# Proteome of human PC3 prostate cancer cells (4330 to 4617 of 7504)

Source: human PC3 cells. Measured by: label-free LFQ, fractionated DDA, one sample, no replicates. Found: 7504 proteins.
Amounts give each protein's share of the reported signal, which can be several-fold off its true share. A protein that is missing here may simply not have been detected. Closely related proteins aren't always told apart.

CPSF4 (Cleavage and polyadenylation specificity factor subunit 4) [O95639]: 13 ppm; MRPS11 (Small ribosomal subunit protein uS11m) [P82912]: 13 ppm; TANGO6 (Transport and Golgi organization protein 6 homolog) [Q9C0B7]: 13 ppm; SPINT2 (Kunitz-type protease inhibitor 2) [O43291]: 13 ppm; B3GALT6 (Beta-1,3-galactosyltransferase 6) [Q96L58]: 13 ppm; COG8 (Conserved oligomeric Golgi complex subunit 8) [Q96MW5]: 13 ppm; AMDHD2 (N-acetylglucosamine-6-phosphate deacetylase) [Q9Y303]: 13 ppm; STX6 (Syntaxin-6) [O43752]: 13 ppm; PHLDB2 (Pleckstrin homology-like domain family B member 2) [Q86SQ0]: 13 ppm.
SEZ6L2 (Seizure 6-like protein 2) [Q6UXD5]: 13 ppm; SLC25A32 (Solute carrier family 25 member 32) [Q9H2D1]: 13 ppm; GCFC2 (Intron Large complex component GCFC2) [P16383]: 13 ppm; DDX55 (ATP-dependent RNA helicase DDX55) [Q8NHQ9]: 13 ppm; GSTZ1 (Maleylacetoacetate isomerase) [A0A0A0MR33]: 13 ppm; NME3 (Nucleoside diphosphate kinase 3) [Q13232]: 13 ppm; ARGLU1 (Arginine and glutamate-rich protein 1) [Q9NWB6]: 13 ppm; MAP1A (Microtubule-associated protein 1A) [P78559]: 13 ppm; ZNF428 (Zinc finger protein 428) [Q96B54]: 13 ppm.
TRABD (TraB domain-containing protein) [Q9H4I3]: 13 ppm; PRORP (Mitochondrial ribonuclease P catalytic subunit) [O15091]: 13 ppm; EDEM3 (ER degradation-enhancing alpha-mannosidase-like protein 3) [Q9BZQ6]: 13 ppm; WNK4 (Serine/threonine-protein kinase WNK4) [Q96J92]: 13 ppm; MYC (Myc proto-oncogene protein) [P01106]: 13 ppm; APAF1 (Apoptotic protease-activating factor 1) [O14727]: 13 ppm; EED (Polycomb protein EED) [O75530]: 13 ppm; ORC5 (Origin recognition complex subunit 5) [O43913]: 13 ppm; TMUB2 (Transmembrane and ubiquitin-like domain-containing protein 2) [Q71RG4]: 13 ppm.
TOR3A (Torsin-3A) [Q9H497]: 13 ppm; LAMB2 (Laminin subunit beta-2) [P55268]: 13 ppm; SAMD9 (Sterile alpha motif domain-containing protein 9) [Q5K651]: 13 ppm; PDE4DIP (Myomegalin) [Q5VU43]: 13 ppm; XRCC4 (DNA repair protein XRCC4) [Q13426]: 13 ppm; CKAP2 (Cytoskeleton-associated protein 2) [Q8WWK9]: 13 ppm; PLCL2 (Inactive phospholipase C-like protein 2) [Q9UPR0]: 13 ppm; NOGOC (Reticulon) [A6XGP7]: 13 ppm; CD81 (CD81 antigen) [P60033]: 13 ppm.
SAMD1 (Sterile alpha motif domain-containing protein 1) [Q6SPF0]: 13 ppm; ANK2 (Ankyrin-2) [Q01484]: 13 ppm; GTF2H2/GTF2H2C (General transcription factor IIH subunit 2) [Q13888]: 13 ppm; BUD31 (Protein BUD31 homolog) [P41223]: 13 ppm; MOCS3 (Adenylyltransferase and sulfurtransferase MOCS3) [O95396]: 13 ppm; NIPA1 (Magnesium transporter NIPA1) [Q7RTP0]: 13 ppm; RNF113A (E3 ubiquitin-protein ligase RNF113A) [O15541]: 13 ppm; ZWILCH (Protein zwilch homolog) [Q9H900]: 13 ppm; CTHRC1 (Collagen triple helix repeat-containing protein 1) [Q96CG8]: 13 ppm.
GSPT2 (Eukaryotic peptide chain release factor GTP-binding subunit ERF3B) [Q8IYD1]: 13 ppm; DNAJC17 (DnaJ homolog subfamily C member 17) [Q9NVM6]: 13 ppm; APOBEC3B (DNA dC->dU-editing enzyme APOBEC-3B) [Q9UH17]: 13 ppm; CEP85 (Centrosomal protein of 85 kDa) [Q6P2H3]: 13 ppm; FAM234A (Protein FAM234A) [Q9H0X4]: 13 ppm; CEP85L (Centrosomal protein of 85 kDa-like) [Q5SZL2]: 13 ppm; PUSL1 (tRNA pseudouridine synthase-like 1) [Q8N0Z8]: 13 ppm; SCPEP1 (Retinoid-inducible serine carboxypeptidase) [Q9HB40]: 13 ppm; GHITM (Growth hormone-inducible transmembrane protein) [Q9H3K2]: 13 ppm.
SLC35F6 (Solute carrier family 35 member F6) [Q8N357]: 13 ppm; AKT1 (RAC-alpha serine/threonine-protein kinase) [P31749]: 13 ppm; TBC1D24 (TBC1 domain family member 24) [Q9ULP9]: 13 ppm; SCD (Stearoyl-CoA desaturase) [O00767]: 13 ppm; ARMC9 (LisH domain-containing protein ARMC9) [Q7Z3E5]: 13 ppm; FAM32A (Protein FAM32A) [Q9Y421]: 13 ppm; MOSPD1 (Motile sperm domain-containing protein 1) [Q9UJG1]: 13 ppm; TIMP1 (Metalloproteinase inhibitor 1) [P01033]: 13 ppm; TIMM23/TIMM23B (Mitochondrial import inner membrane translocase subunit Tim23) [O14925]: 13 ppm.
HINT3 (Adenosine 5'-monophosphoramidase HINT3) [Q9NQE9]: 13 ppm; ZMYM2 (Zinc finger MYM-type protein 2) [Q9UBW7]: 13 ppm; TOLLIP (Toll-interacting protein) [Q9H0E2]: 13 ppm; LRSAM1 (E3 ubiquitin-protein ligase LRSAM1) [Q6UWE0]: 13 ppm; CHAF1B (Chromatin assembly factor 1 subunit B) [Q13112]: 13 ppm; EARS2 (Nondiscriminating glutamyl-tRNA synthetase EARS2, mitochondrial) [Q5JPH6]: 13 ppm; PHKG2 (Phosphorylase b kinase gamma catalytic chain, liver/testis isoform) [P15735]: 13 ppm; LGALS8 (Galectin-8) [O00214]: 13 ppm; COQ6 (Ubiquinone biosynthesis monooxygenase COQ6, mitochondrial) [Q9Y2Z9]: 13 ppm.
C3UMV2 (EWSR1/NFATC2 fusion protein): 13 ppm; NFYC (Nuclear transcription factor Y subunit gamma) [Q13952]: 13 ppm; HDGFL3 (Hepatoma-derived growth factor-related protein 3) [Q9Y3E1]: 13 ppm; CASP6 (Caspase-6) [P55212]: 13 ppm; RBPJ (Recombining binding protein suppressor of hairless) [Q06330]: 13 ppm; GPAT3 (Glycerol-3-phosphate acyltransferase 3) [Q53EU6]: 13 ppm; RXRB (Retinoic acid receptor RXR-beta) [P28702]: 13 ppm; CHCHD6 (MICOS complex subunit MIC25) [Q9BRQ6]: 13 ppm; ARID4A (AT-rich interactive domain-containing protein 4A) [P29374]: 13 ppm.
TBC1D10A (TBC1 domain family member 10A) [Q9BXI6]: 13 ppm; EXOC3L2 (Exocyst complex component 3-like protein 2) [Q2M3D2]: 13 ppm; VEZF1 (Vascular endothelial zinc finger 1) [Q14119]: 13 ppm; FXN (Frataxin, mitochondrial) [Q16595]: 13 ppm; BCKDHB (2-oxoisovalerate dehydrogenase subunit beta, mitochondrial) [P21953]: 13 ppm; UNK (RING finger protein unkempt homolog) [Q9C0B0]: 13 ppm; MRPL20 (Large ribosomal subunit protein bL20m) [Q9BYC9]: 13 ppm; MZT2B (Mitotic-spindle organizing protein 2B) [Q6NZ67]: 13 ppm; NRGN (Neurogranin) [Q92686]: 12 ppm.
ARHGAP45 (Rho GTPase-activating protein 45) [Q92619]: 12 ppm; RBM15B (Putative RNA-binding protein 15B) [Q8NDT2]: 12 ppm; NFKBIB (NF-kappa-B inhibitor beta) [Q15653]: 12 ppm; STING1 (Stimulator of interferon genes protein) [Q86WV6]: 12 ppm; KCMF1 (E3 ubiquitin-protein ligase KCMF1) [Q9P0J7]: 12 ppm; TYSND1 (Peroxisomal leader peptide-processing protease) [Q2T9J0]: 12 ppm; PRR12 (Proline-rich protein 12) [Q9ULL5]: 12 ppm; ERRFI1 (ERBB receptor feedback inhibitor 1) [Q9UJM3]: 12 ppm; DDB2 (DNA damage-binding protein 2) [Q92466]: 12 ppm.
SPEN (Msx2-interacting protein) [Q96T58]: 12 ppm; MIB1 (E3 ubiquitin-protein ligase MIB1) [Q86YT6]: 12 ppm; VAMP5 (Vesicle-associated membrane protein 5) [O95183]: 12 ppm; DMAC2L (ATP synthase subunit s, mitochondrial) [Q99766]: 12 ppm; SMC5 (Structural maintenance of chromosomes protein 5) [Q8IY18]: 12 ppm; TMA16 (Translation machinery-associated protein 16) [Q96EY4]: 12 ppm; ERG28 (Ergosterol biosynthetic protein 28 homolog) [Q9UKR5]: 12 ppm; IMPACT [A0A024RC24]: 12 ppm; SHCBP1 (SHC SH2 domain-binding protein 1) [Q8NEM2]: 12 ppm.
POLD3 (DNA polymerase delta subunit 3) [Q15054]: 12 ppm; SKA3 (Spindle and kinetochore-associated protein 3) [Q8IX90]: 12 ppm; CREBBP (CREB-binding protein) [Q92793]: 12 ppm; FAM83D (Protein FAM83D) [Q9H4H8]: 12 ppm; TRIM4 (E3 ubiquitin-protein ligase TRIM4) [Q9C037]: 12 ppm; EPHX2 (Bifunctional epoxide hydrolase 2) [P34913]: 12 ppm; MED24 (Mediator of RNA polymerase II transcription subunit 24) [O75448]: 12 ppm; CHEK1 (Serine/threonine-protein kinase Chk1) [O14757]: 12 ppm; CFAP298 (Cilia- and flagella-associated protein 298) [P57076]: 12 ppm.
ARMC8 (Armadillo repeat-containing protein 8) [Q8IUR7]: 12 ppm; BUD13 (BUD13 homolog) [Q9BRD0]: 12 ppm; FIS1 (Mitochondrial fission 1 protein) [Q9Y3D6]: 12 ppm; GINS4 (DNA replication complex GINS protein SLD5) [Q9BRT9]: 12 ppm; FHIP2A (FHF complex subunit HOOK interacting protein 2A) [Q5W0V3]: 12 ppm; TOR1A (Torsin-1A) [O14656]: 12 ppm; DHX33 (ATP-dependent RNA helicase DHX33) [Q9H6R0]: 12 ppm; COG6 (Conserved oligomeric Golgi complex subunit 6) [Q9Y2V7]: 12 ppm; MRPS33 (Small ribosomal subunit protein mS33) [Q9Y291]: 12 ppm.
MGA (MAX gene-associated protein) [Q8IWI9]: 12 ppm; VAV2 (Guanine nucleotide exchange factor VAV2) [P52735]: 12 ppm; CHTF18 (Chromosome transmission fidelity protein 18 homolog) [Q8WVB6]: 12 ppm; SAV1 (Protein salvador homolog 1) [Q9H4B6]: 12 ppm; FNBP1 (Formin-binding protein 1) [Q96RU3]: 12 ppm; DIP2A (Disco-interacting protein 2 homolog A) [Q14689]: 12 ppm; AFTPH (Aftiphilin) [Q6ULP2]: 12 ppm; GPR107 (Protein GPR107) [Q5VW38]: 12 ppm; TYW5 (tRNA wybutosine-synthesizing protein 5) [A2RUC4]: 12 ppm.
KIAA1210 (Acrosomal protein KIAA1210) [Q9ULL0]: 12 ppm; LRRC1 (Leucine-rich repeat-containing protein 1) [Q9BTT6]: 12 ppm; NSD2 (Histone-lysine N-methyltransferase NSD2) [O96028]: 12 ppm; CHD2 (Chromodomain-helicase-DNA-binding protein 2) [O14647]: 12 ppm; PTCD1 (Pentatricopeptide repeat-containing protein 1, mitochondrial) [O75127]: 12 ppm; HDAC8 (Histone deacetylase 8) [Q9BY41]: 12 ppm; DPYSL4 (Dihydropyrimidinase-related protein 4) [O14531]: 12 ppm; FBXO21 (F-box only protein 21) [O94952]: 12 ppm; RESDA1 (Cadherin EGF LAG seven-pass G-type receptor 3) [Q5Y190]: 12 ppm.
CMC2 (COX assembly mitochondrial protein 2 homolog) [Q9NRP2]: 12 ppm; NFU1 (NFU1 iron-sulfur cluster scaffold homolog, mitochondrial) [Q9UMS0]: 12 ppm; ABCC4 (ATP-binding cassette sub-family C member 4) [O15439]: 12 ppm; PSMG4 (Proteasome assembly chaperone 4) [Q5JS54]: 12 ppm; ACAD8 (Isobutyryl-CoA dehydrogenase, mitochondrial) [Q9UKU7]: 12 ppm; GON7 (EKC/KEOPS complex subunit GON7) [Q9BXV9]: 12 ppm; CGAS (Cyclic GMP-AMP synthase) [Q8N884]: 12 ppm; KIN (DNA/RNA-binding protein KIN17) [O60870]: 12 ppm; NHSL3 (NHS-like protein 3) [Q9P206]: 12 ppm.
LRWD1 (Leucine-rich repeat and WD repeat-containing protein 1) [Q9UFC0]: 12 ppm; DHTKD1 (2-oxoadipate dehydrogenase complex component E1) [Q96HY7]: 12 ppm; LYSMD3 (LysM and putative peptidoglycan-binding domain-containing protein 3) [Q7Z3D4]: 12 ppm; ZNF787 (Zinc finger protein 787) [Q6DD87]: 12 ppm; SETD1A (Histone-lysine N-methyltransferase SETD1A) [O15047]: 12 ppm; STX18 (Syntaxin-18) [Q9P2W9]: 12 ppm; RSBN1 (Lysine-specific demethylase 9) [Q5VWQ0]: 12 ppm; FRY (Protein furry homolog) [Q5TBA9]: 12 ppm; CNOT7 (CCR4-NOT transcription complex subunit 7) [Q9UIV1]: 12 ppm.
BACC1 (BPTF-associated chromatin complex component 1) [Q8IXM2]: 12 ppm; SUMF2 (Inactive C-alpha-formylglycine-generating enzyme 2) [A0A384ME15]: 12 ppm; RAPH1 (Ras association (RalGDS/AF-6) and pleckstrin homology domains 1) [C9K0J5]: 12 ppm; MTHFS (5-formyltetrahydrofolate cyclo-ligase) [P49914]: 12 ppm; RBPMS (RNA-binding protein with multiple splicing) [Q93062]: 12 ppm; ZNF800 (Zinc finger protein 800) [Q2TB10]: 12 ppm; HDAC3 (Histone deacetylase 3) [O15379]: 12 ppm; CCDC137 (Coiled-coil domain-containing protein 137) [Q6PK04]: 12 ppm; MIDEAS (Mitotic deacetylase-associated SANT domain protein) [Q6PJG2]: 12 ppm.
VPS36 (Vacuolar protein-sorting-associated protein 36) [Q86VN1]: 12 ppm; KTI12 (Protein KTI12 homolog) [Q96EK9]: 12 ppm; GGPS1 (Geranylgeranyl pyrophosphate synthase) [O95749]: 12 ppm; DSN1 (Kinetochore-associated protein DSN1 homolog) [Q9H410]: 12 ppm; TRIM24 (Transcription intermediary factor 1-alpha) [O15164]: 12 ppm; MRPL57 (Large ribosomal subunit protein mL63) [Q9BQC6]: 12 ppm; MAN1A1 (Mannosyl-oligosaccharide 1,2-alpha-mannosidase IA) [P33908]: 12 ppm; DCAKD (Dephospho-CoA kinase domain-containing protein) [Q8WVC6]: 12 ppm; GCC1 (GRIP and coiled-coil domain-containing protein 1) [Q96CN9]: 12 ppm.
BCR (Breakpoint cluster region protein) [P11274]: 12 ppm; TDP2 (Tyrosyl-DNA phosphodiesterase 2) [O95551]: 12 ppm; DHRS1 (Dehydrogenase/reductase SDR family member 1) [Q96LJ7]: 12 ppm; PLAU (Urokinase-type plasminogen activator) [P00749]: 12 ppm; HIP1 (Huntingtin-interacting protein 1) [O00291]: 12 ppm; ZFTRAF1 (Zinc finger TRAF-type-containing protein 1) [P0DTL6]: 12 ppm; KIRREL1 (Kin of IRRE-like protein 1) [Q96J84]: 12 ppm; CDR2L (Cerebellar degeneration-related protein 2-like) [Q86X02]: 12 ppm; IFI35 (Interferon-induced 35 kDa protein) [P80217]: 12 ppm.
TMEM63A (Mechanosensitive cation channel TMEM63A) [O94886]: 12 ppm; UBE2G1 (Ubiquitin-conjugating enzyme E2 G1) [P62253]: 12 ppm; OBSL1 (Obscurin-like protein 1) [O75147]: 12 ppm; IQSEC2 (IQ motif and SEC7 domain-containing protein 2) [Q5JU85]: 12 ppm; PLSCR1 (Phospholipid scramblase 1) [O15162]: 12 ppm; RABEPK (Rab9 effector protein with kelch motifs) [Q7Z6M1]: 12 ppm; ZSWIM8 (Zinc finger SWIM domain-containing protein 8) [A7E2V4]: 12 ppm; WDR13 (WDR13) [Q06DW9]: 12 ppm; TBC1D22A (TBC1 domain family member 22A) [Q8WUA7]: 12 ppm.
ZNF318 (Zinc finger protein 318) [Q5VUA4]: 12 ppm; AMPD3 (AMP deaminase 3) [Q01432]: 12 ppm; STXBP5 (Syntaxin-binding protein 5) [Q5T5C0]: 12 ppm; GUSB (Beta-glucuronidase) [P08236]: 12 ppm; POLR2I (DNA-directed RNA polymerase II subunit RPB9) [P36954]: 12 ppm; PATZ1 (POZ-, AT hook-, and zinc finger-containing protein 1) [Q9HBE1]: 12 ppm; GLE1 (mRNA export factor GLE1) [Q53GS7]: 12 ppm; KIAA0319L (Dyslexia-associated protein KIAA0319-like protein) [Q8IZA0]: 12 ppm; TSPAN6 (Tetraspanin-6) [O43657]: 12 ppm.
PIEZO1 (Piezo-type mechanosensitive ion channel component 1) [Q92508]: 12 ppm; MTMR6 (Phosphatidylinositol-3,5-bisphosphate 3-phosphatase MTMR6) [Q9Y217]: 12 ppm; GCAT (2-amino-3-ketobutyrate coenzyme A ligase, mitochondrial) [O75600]: 12 ppm; AKAP11 (A-kinase anchor protein 11) [Q9UKA4]: 12 ppm; IPO13 (Importin-13) [O94829]: 12 ppm; RAP2A (Ras-related protein Rap-2a) [P10114]: 12 ppm; CD320 (CD320 antigen) [Q9NPF0]: 12 ppm; GSK3A (Glycogen synthase kinase-3 alpha) [P49840]: 11 ppm; GATB (Glutamyl-tRNA(Gln) amidotransferase subunit B, mitochondrial) [O75879]: 11 ppm.
LOXL2 (Lysyl oxidase homolog 2) [Q9Y4K0]: 11 ppm; KATNA1 (Katanin p60 ATPase-containing subunit A1) [O75449]: 11 ppm; PALM (Paralemmin-1) [O75781]: 11 ppm; CENATAC (Centrosomal AT-AC splicing factor) [Q86UT8]: 11 ppm; THBS1 (Thrombospondin-1) [P07996]: 11 ppm; SP3 (Transcription factor Sp3) [Q02447]: 11 ppm; PLK1 (Serine/threonine-protein kinase PLK1) [P53350]: 11 ppm; ZBTB21 (Zinc finger and BTB domain-containing protein 21) [Q9ULJ3]: 11 ppm; CDC34 (Ubiquitin-conjugating enzyme E2 R1) [P49427]: 11 ppm.
TTC19 (Tetratricopeptide repeat protein 19, mitochondrial) [Q6DKK2]: 11 ppm; AP4E1 (AP-4 complex subunit epsilon-1) [Q9UPM8]: 11 ppm; PCIF1 (mRNA (2'-O-methyladenosine-N(6)-)-methyltransferase) [Q9H4Z3]: 11 ppm; COMTD1 (Catechol O-methyltransferase domain-containing protein 1) [Q86VU5]: 11 ppm; SMYD2 (N-lysine methyltransferase SMYD2) [Q9NRG4]: 11 ppm; NUBPL (Iron-sulfur cluster transfer protein NUBPL) [Q8TB37]: 11 ppm; HAUS7 (HAUS augmin-like complex subunit 7) [Q99871]: 11 ppm; POLR2D (DNA-directed RNA polymerase II subunit RPB4) [O15514]: 11 ppm; CHAC2 (Glutathione-specific gamma-glutamylcyclotransferase 2) [Q8WUX2]: 11 ppm.
MRM3 (rRNA methyltransferase 3, mitochondrial) [Q9HC36]: 11 ppm; ZC3H13 (Zinc finger CCCH domain-containing protein 13) [Q5T200]: 11 ppm; SH3BP1 (SH3 domain-binding protein 1) [Q9Y3L3]: 11 ppm; RPP38 (Ribonuclease P protein subunit p38) [P78345]: 11 ppm; PPIC (Peptidyl-prolyl cis-trans isomerase C) [P45877]: 11 ppm; PTDSS2 (Phosphatidylserine synthase 2) [Q9BVG9]: 11 ppm; SMG6 (Telomerase-binding protein EST1A) [Q86US8]: 11 ppm; PPP2R5C (Serine/threonine-protein phosphatase 2A 56 kDa regulatory subunit gamma isoform) [Q13362]: 11 ppm; RUNX1 (Runt-related transcription factor 1) [Q01196]: 11 ppm.
CHD3 (Chromodomain-helicase-DNA-binding protein 3) [Q12873]: 11 ppm; FZD8 (Frizzled-8) [Q9H461]: 11 ppm; LPCAT3 (Lysophospholipid acyltransferase 5) [Q6P1A2]: 11 ppm; PRMT7 (Protein arginine N-methyltransferase 7) [Q9NVM4]: 11 ppm; CDKAL1 (Threonylcarbamoyladenosine tRNA methylthiotransferase) [Q5VV42]: 11 ppm; SLU7 (Pre-mRNA-splicing factor SLU7) [O95391]: 11 ppm; TTI2 (TELO2-interacting protein 2) [Q6NXR4]: 11 ppm; INTS10 (Integrator complex subunit 10) [Q9NVR2]: 11 ppm; ANKRD52 (Serine/threonine-protein phosphatase 6 regulatory ankyrin repeat subunit C) [Q8NB46]: 11 ppm.
POP7 (Ribonuclease P protein subunit p20) [O75817]: 11 ppm; PLEKHF1 (Pleckstrin homology domain-containing family F member 1) [Q96S99]: 11 ppm; NOP53 (Ribosome biogenesis protein NOP53) [Q9NZM5]: 11 ppm; TUT1 (Speckle targeted PIP5K1A-regulated poly(A) polymerase) [Q9H6E5]: 11 ppm; TAF4 (Transcription initiation factor TFIID subunit 4) [O00268]: 11 ppm; STK11IP (Serine/threonine-protein kinase 11-interacting protein) [Q8N1F8]: 11 ppm; MECR (Enoyl-[acyl-carrier-protein] reductase, mitochondrial) [Q9BV79]: 11 ppm; GAMT (Guanidinoacetate N-methyltransferase) [Q14353]: 11 ppm; ARFGEF3 (Brefeldin A-inhibited guanine nucleotide-exchange protein 3) [Q5TH69]: 11 ppm.
GRAMD1B (Protein Aster-B) [Q3KR37]: 11 ppm; CMTM6 (CKLF-like MARVEL transmembrane domain-containing protein 6) [Q9NX76]: 11 ppm; QSER1 (Glutamine and serine-rich protein 1) [Q2KHR3]: 11 ppm; WWTR1 (WW domain-containing transcription regulator protein 1) [Q9GZV5]: 11 ppm; MYO18B (Unconventional myosin-XVIIIb) [Q8IUG5]: 11 ppm; TMT1B (Thiol S-methyltransferase TMT1B) [Q6UX53]: 11 ppm; USP13 (Ubiquitin carboxyl-terminal hydrolase 13) [Q92995]: 11 ppm; ITM2B (Integral membrane protein 2B) [Q9Y287]: 11 ppm; RNASEH2C (Ribonuclease H2 subunit C) [Q8TDP1]: 11 ppm.
WDR47 (WD repeat-containing protein 47) [O94967]: 11 ppm; LYRM4 (LYR motif-containing protein 4) [Q9HD34]: 11 ppm; THOC7 (THO complex subunit 7) [Q6I9Y2]: 11 ppm; TAF2 (Transcription initiation factor TFIID subunit 2) [Q6P1X5]: 11 ppm; DCAF6 (DDB1- and CUL4-associated factor 6) [Q58WW2]: 11 ppm; GRPEL2 (GrpE protein homolog 2, mitochondrial) [Q8TAA5]: 11 ppm; INTS14 (Integrator complex subunit 14) [Q96SY0]: 11 ppm; SMG7 (Nonsense-mediated mRNA decay factor SMG7) [Q92540]: 11 ppm; CDCA5 (Sororin) [Q96FF9]: 11 ppm.
PHF14 (PHD finger protein 14) [O94880]: 11 ppm; GCHFR (GTP cyclohydrolase 1 feedback regulatory protein) [P30047]: 11 ppm; IL17RA (Interleukin-17 receptor A) [Q96F46]: 11 ppm; ACYP1 (Acylphosphatase-1) [P07311]: 11 ppm; PRKAR1B (cAMP-dependent protein kinase type I-beta regulatory subunit) [P31321]: 11 ppm; NUDT16L1 (Tudor-interacting repair regulator protein) [Q9BRJ7]: 11 ppm; XPO6 (Exportin-6) [Q96QU8]: 11 ppm; IFIT2 (Interferon-induced protein with tetratricopeptide repeats 2) [P09913]: 11 ppm; CTU2 (Cytoplasmic tRNA 2-thiolation protein 2) [Q2VPK5]: 11 ppm.